**PABPC4 Polyadenylate-binding protein, Felis catus [A0ABI8AHM2]**

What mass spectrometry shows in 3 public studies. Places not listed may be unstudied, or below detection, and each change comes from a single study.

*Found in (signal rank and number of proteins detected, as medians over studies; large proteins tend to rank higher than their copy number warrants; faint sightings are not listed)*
• oocytes: no. 650 of 3200 (1 study)
• skeletal muscle: no. 830 of 2100 (1 study)
• renal medulla: no. 1200 of 2400 (1 study)
• renal cortex: no. 1300 of 2600 (1 study)